== At1g79720 (thale cress) hypothetical protein, Arabidopsis thaliana ==

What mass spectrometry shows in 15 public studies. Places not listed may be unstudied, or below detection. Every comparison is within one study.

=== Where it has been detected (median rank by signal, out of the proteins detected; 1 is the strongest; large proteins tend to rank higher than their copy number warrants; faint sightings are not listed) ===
* seed: no. 2500 of 7800 (1 study)
* whole plant: no. 2500 of 7300 (2 studies, 2400 to 2600)
* leaf epidermis (Arabidopsis thaliana with Fusarium graminearum): no. 2200 of 3600 (1 study)
* rosette: no. 2300 of 3800 (3 studies, 1200 to 3900)
* seedling: no. 3000 of 5800 (4 studies, 2000 to 3200)
* leaf epidermis: no. 2400 of 3700 (1 study)

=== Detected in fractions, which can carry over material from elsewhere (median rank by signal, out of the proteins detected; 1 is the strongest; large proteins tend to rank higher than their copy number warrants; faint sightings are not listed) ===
* leaf, apoplastic fluid: no. 59 of 1300 (1 study)
* leaf apoplast, apoplastic fluid: no. 140 of 1400 (2 studies, 69 to 220)
* leaf apoplast, apoplastic fluid (Arabidopsis thaliana with Albugo candida): no. 210 of 2000 (1 study)
* rosette, apoplast: no. 160 of 820 (1 study)
* leaf apoplast, apoplastic fluid (Arabidopsis thaliana with Albugo laibachii): no. 360 of 2000 (1 study)